gacA Response regulator GacA, Pseudomonas aeruginosa

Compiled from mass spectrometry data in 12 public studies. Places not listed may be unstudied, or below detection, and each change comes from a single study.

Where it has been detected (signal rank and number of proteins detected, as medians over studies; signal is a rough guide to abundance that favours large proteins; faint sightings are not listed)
- cultured cells  #1200 of 2800 (11 studies, middle half 1200 to 1600)
- cultured cells (Pseudomonas aeruginosa with Pseudomonas phage phiKZ)  #1700 of 3300 (1 study)
- cultured cells (Pseudomonas aeruginosa with Pseudomonas phage WCHPA-P1)  #2000 of 3400 (1 study)

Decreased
- Pseudomonas aeruginosa clinical isolate LESB58 grown in cation-adjusted Mueller-Hinton broth; carbenicillin (4 h) vs untreated 4 h control: 1.6x (n=4)
- Pseudomonas aeruginosa UCBPP-PA14 cells in MOPS minimal medium; nutrient-replete growth vs 48 h nitrogen starvation: 1.5x (n=4)